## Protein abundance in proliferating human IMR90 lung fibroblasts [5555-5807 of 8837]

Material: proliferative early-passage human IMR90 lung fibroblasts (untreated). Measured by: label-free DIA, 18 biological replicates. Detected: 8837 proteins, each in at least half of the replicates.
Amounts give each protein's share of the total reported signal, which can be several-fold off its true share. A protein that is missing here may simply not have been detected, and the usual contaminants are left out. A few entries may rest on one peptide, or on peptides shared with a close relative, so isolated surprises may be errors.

| gene | abundance (ppm) | found in |
| --- | --- | --- |
| SSH3 | 6.8 | 18/18 |
| CERS6 | 6.8 | 18/18 |
| PRMT9 | 6.7 | 18/18 |
| ZMIZ1 | 6.7 | 18/18 |
| CPB2 | 6.7 | 15/18 |
| D2HGDH | 6.7 | 18/18 |
| C6orf89 | 6.7 | 17/18 |
| STEAP2 | 6.7 | 17/18 |
| NOM1 | 6.7 | 18/18 |
| LYRM2 | 6.7 | 18/18 |
| ABCB8 | 6.7 | 18/18 |
| FBXL20 | 6.7 | 18/18 |
| MADD | 6.7 | 18/18 |
| ANTKMT | 6.7 | 15/18 |
| MGAT4B | 6.7 | 18/18 |
| WWP2 | 6.7 | 18/18 |
| MYPN | 6.7 | 18/18 |
| ACTR8 | 6.7 | 18/18 |
| SPG11 | 6.7 | 18/18 |
| CSGALNACT2 | 6.7 | 18/18 |
| IL17RA | 6.7 | 18/18 |
| RFX1 | 6.7 | 18/18 |
| CAB39L | 6.7 | 18/18 |
| MTFR1L | 6.7 | 18/18 |
| PARS2 | 6.6 | 18/18 |
| CUEDC2 | 6.6 | 18/18 |
| ACAD11 | 6.6 | 18/18 |
| RFWD3 | 6.6 | 17/18 |
| BCL7C | 6.6 | 17/18 |
| CEP290 | 6.6 | 15/18 |
| ZNF574 | 6.6 | 18/18 |
| IBA57 | 6.6 | 18/18 |
| BORCS6 | 6.6 | 18/18 |
| TSEN15 | 6.6 | 17/18 |
| B4GAT1 | 6.6 | 18/18 |
| FOXM1 | 6.6 | 13/18 |
| LPCAT4 | 6.6 | 18/18 |
| DOLPP1 | 6.6 | 16/18 |
| HIRA | 6.6 | 18/18 |
| TMEM184C | 6.6 | 16/18 |
| PCBD1 | 6.6 | 18/18 |
| LYRM4 | 6.6 | 18/18 |
| DPF3 | 6.6 | 18/18 |
| MRPL35 | 6.5 | 17/18 |
| RSBN1L | 6.5 | 18/18 |
| TXLNG | 6.5 | 18/18 |
| RCOR3 | 6.5 | 18/18 |
| ZFAND6 | 6.5 | 18/18 |
| CFAP36 | 6.5 | 15/18 |
| F11 | 6.5 | 11/18 |
| AP4B1 | 6.5 | 18/18 |
| CROT | 6.5 | 18/18 |
| UBAP1 | 6.5 | 18/18 |
| WDR74 | 6.4 | 18/18 |
| CCNY | 6.4 | 18/18 |
| ROR1 | 6.4 | 15/18 |
| IGF1R | 6.4 | 18/18 |
| PRKAB2 | 6.4 | 17/18 |
| TMEM147 | 6.4 | 18/18 |
| ZCCHC4 | 6.4 | 18/18 |
| ITPR2 | 6.4 | 17/18 |
| PXMP4 | 6.4 | 18/18 |
| DPY19L4 | 6.4 | 18/18 |
| WDR25 | 6.4 | 15/18 |
| CYTH2 | 6.4 | 18/18 |
| TSPAN14 | 6.4 | 18/18 |
| DUSP23 | 6.4 | 18/18 |
| L2HGDH | 6.4 | 18/18 |
| MANBAL | 6.4 | 18/18 |
| ABHD6 | 6.4 | 18/18 |
| ABCC3 | 6.4 | 15/18 |
| CNTROB | 6.4 | 14/18 |
| KDM1B | 6.4 | 18/18 |
| RGS20 | 6.4 | 16/18 |
| SNX29 | 6.4 | 18/18 |
| IL13RA1 | 6.3 | 18/18 |
| GPR161 | 6.3 | 13/18 |
| UROS | 6.3 | 18/18 |
| KMT2A | 6.3 | 18/18 |
| TIMM9 | 6.3 | 17/18 |
| MAZ | 6.3 | 15/18 |
| FBXL12 | 6.3 | 17/18 |
| TIMELESS | 6.3 | 18/18 |
| SYNE3 | 6.3 | 18/18 |
| ESF1 | 6.3 | 18/18 |
| MLST8 | 6.3 | 18/18 |
| LZTR1 | 6.3 | 18/18 |
| TMEM259 | 6.3 | 18/18 |
| LAGE3 | 6.3 | 18/18 |
| FNIP1 | 6.3 | 18/18 |
| BST1 | 6.3 | 17/18 |
| MIB2 | 6.3 | 17/18 |
| ETV6 | 6.3 | 18/18 |
| KBTBD4 | 6.3 | 17/18 |
| MCUB | 6.3 | 18/18 |
| EDEM2 | 6.3 | 18/18 |
| FNBP4 | 6.3 | 18/18 |
| SNX24 | 6.2 | 17/18 |
| ZNF24 | 6.2 | 18/18 |
| PALM | 6.2 | 18/18 |
| COPRS | 6.2 | 18/18 |
| LTBP2 | 6.2 | 18/18 |
| YEATS4 | 6.2 | 18/18 |
| ERCC3 | 6.2 | 18/18 |
| STXBP4 | 6.2 | 18/18 |
| FRMD8 | 6.2 | 18/18 |
| COQ6 | 6.2 | 18/18 |
| SLC11A2 | 6.2 | 17/18 |
| ATG2B | 6.2 | 18/18 |
| MEX3B | 6.2 | 18/18 |
| MEX3D | 6.2 | 18/18 |
| CYB561D2 | 6.2 | 17/18 |
| C19orf12 | 6.2 | 17/18 |
| SUDS3 | 6.2 | 18/18 |
| MED22 | 6.2 | 16/18 |
| F8A3 | 6.2 | 18/18 |
| EEPD1 | 6.2 | 17/18 |
| MAGED4B | 6.2 | 16/18 |
| BCAS3 | 6.2 | 18/18 |
| CCNT1 | 6.2 | 18/18 |
| MEA1 | 6.2 | 17/18 |
| NR2C2 | 6.2 | 18/18 |
| TNRC6B | 6.2 | 16/18 |
| APBB1 | 6.2 | 18/18 |
| MRPL12 | 6.2 | 12/18 |
| ECT2 | 6.2 | 18/18 |
| PKMYT1 | 6.2 | 18/18 |
| ABCD1 | 6.2 | 18/18 |
| LRCH1 | 6.1 | 18/18 |
| IFIT1 | 6.1 | 17/18 |
| RBM6 | 6.1 | 18/18 |
| ZBTB38 | 6.1 | 18/18 |
| PIK3R1 | 6.1 | 18/18 |
| ERF | 6.1 | 18/18 |
| LIG4 | 6.1 | 18/18 |
| TIMMDC1 | 6.1 | 18/18 |
| DHDDS | 6.1 | 18/18 |
| SLC7A14 | 6.1 | 16/18 |
| POMK | 6.1 | 18/18 |
| NOA1 | 6.1 | 18/18 |
| NSRP1 | 6.1 | 18/18 |
| EPHB4 | 6 | 18/18 |
| CRIPT | 6 | 16/18 |
| WRAP53 | 6 | 18/18 |
| PHF14 | 6 | 18/18 |
| HLCS | 6 | 18/18 |
| NPTX1 | 6 | 18/18 |
| SNX7 | 6 | 18/18 |
| CHAC2 | 6 | 18/18 |
| ATXN7L3B | 6 | 18/18 |
| EMSY | 6 | 18/18 |
| IRF6 | 6 | 18/18 |
| PCDH18 | 6 | 17/18 |
| PPP4R3B | 6 | 18/18 |
| BRD3 | 6 | 17/18 |
| TMEM160 | 6 | 18/18 |
| CARD16 | 6 | 17/18 |
| PDZD8 | 6 | 18/18 |
| SEPTIN4 | 6 | 10/18 |
| SLC26A2 | 6 | 18/18 |
| EVI5L | 6 | 18/18 |
| GLCCI1 | 5.9 | 18/18 |
| UBASH3A | 5.9 | 16/18 |
| SKA1 | 5.9 | 18/18 |
| LIMK2 | 5.9 | 17/18 |
| MCEE | 5.9 | 17/18 |
| CEP170B | 5.9 | 18/18 |
| MT-ATP8 | 5.9 | 15/18 |
| ANKRD50 | 5.9 | 18/18 |
| CYLD | 5.9 | 18/18 |
| KDM4A | 5.9 | 17/18 |
| OARD1 | 5.9 | 18/18 |
| SMPDL3A | 5.9 | 18/18 |
| SBNO1 | 5.9 | 18/18 |
| F3 | 5.9 | 18/18 |
| RRP36 | 5.9 | 18/18 |
| SMDT1 | 5.9 | 18/18 |
| SLC25A40 | 5.9 | 17/18 |
| ZNF532 | 5.9 | 15/18 |
| LRP6 | 5.9 | 17/18 |
| CCM2 | 5.9 | 18/18 |
| TNIP1 | 5.9 | 18/18 |
| EZH2 | 5.9 | 18/18 |
| IQSEC1 | 5.9 | 18/18 |
| INTS6 | 5.9 | 18/18 |
| DDX59 | 5.9 | 18/18 |
| TECPR2 | 5.9 | 18/18 |
| MBTPS1 | 5.9 | 18/18 |
| ZBED1 | 5.9 | 18/18 |
| DENND2B | 5.8 | 18/18 |
| DNASE1L1 | 5.8 | 18/18 |
| CHKA | 5.8 | 18/18 |
| FER | 5.8 | 18/18 |
| DHTKD1 | 5.8 | 15/18 |
| SLC25A29 | 5.8 | 18/18 |
| WARS2 | 5.8 | 18/18 |
| TEP1 | 5.8 | 18/18 |
| NKTR | 5.8 | 17/18 |
| CTU1 | 5.8 | 18/18 |
| SARS2 | 5.8 | 18/18 |
| MAGI2 | 5.8 | 18/18 |
| TNFAIP8 | 5.8 | 18/18 |
| RAI1 | 5.8 | 18/18 |
| HAUS5 | 5.8 | 18/18 |
| WDR73 | 5.8 | 18/18 |
| AGO3 | 5.8 | 17/18 |
| FAM219B | 5.8 | 16/18 |
| TMEM50A | 5.8 | 18/18 |
| PBLD | 5.8 | 17/18 |
| RAB30 | 5.7 | 18/18 |
| KHDC4 | 5.7 | 18/18 |
| PRXL2A | 5.7 | 18/18 |
| PDCD2 | 5.7 | 18/18 |
| PRG4 | 5.7 | 10/18 |
| GPT2 | 5.7 | 18/18 |
| ZNF512B | 5.7 | 18/18 |
| MARF1 | 5.7 | 18/18 |
| GHDC | 5.7 | 18/18 |
| ARHGAP5 | 5.7 | 18/18 |
| FAM111A | 5.7 | 18/18 |
| CAPN11 | 5.7 | 15/18 |
| MOCS3 | 5.7 | 18/18 |
| KIFAP3 | 5.7 | 18/18 |
| SH3PXD2A | 5.7 | 18/18 |
| MRPL32 | 5.7 | 18/18 |
| RIC1 | 5.7 | 18/18 |
| SLC39A10 | 5.7 | 18/18 |
| CDC42EP2 | 5.7 | 18/18 |
| PXDC1 | 5.7 | 18/18 |
| PNKD | 5.6 | 18/18 |
| ADA | 5.6 | 16/18 |
| RAPGEF2 | 5.6 | 16/18 |
| TTC21B | 5.6 | 17/18 |
| PIKFYVE | 5.6 | 18/18 |
| WAC | 5.6 | 18/18 |
| MRTFB | 5.6 | 17/18 |
| ZNF581 | 5.6 | 12/18 |
| CPNE7 | 5.6 | 18/18 |
| DESI2 | 5.6 | 16/18 |
| TIMM22 | 5.6 | 17/18 |
| C1orf174 | 5.6 | 18/18 |
| SLC39A3 | 5.6 | 18/18 |
| ZNF526 | 5.6 | 13/18 |
| CEBPB | 5.6 | 18/18 |
| SFN | 5.6 | 12/18 |
| OBSL1 | 5.6 | 18/18 |
| MIDEAS | 5.6 | 18/18 |
| TRIM4 | 5.6 | 18/18 |
| CCT6B | 5.6 | 12/18 |
| EP300 | 5.6 | 18/18 |
| RNASET2 | 5.6 | 18/18 |
| STAT5B | 5.6 | 18/18 |
| B4GALT4 | 5.5 | 18/18 |